Gallus gallus USP16 Ubiquitin carboxyl-terminal hydrolase 16 [E1C214]

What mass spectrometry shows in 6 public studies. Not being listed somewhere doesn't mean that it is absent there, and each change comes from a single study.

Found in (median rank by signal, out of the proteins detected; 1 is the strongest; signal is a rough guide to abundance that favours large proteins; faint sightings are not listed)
- DT40 cells	#1900 of 5100 (2 studies, 1800 to 2000)
- liver	#2000 of 5300 (1 study)
- midbrain	#2700 of 5800 (1 study)
- chondrogenic micromass culture	#3800 of 5900 (1 study)

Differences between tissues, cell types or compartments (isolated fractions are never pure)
- migrasomes (trypsin) vs cell body [Gallus gallus embryo cells]: 1.4x higher (n=2)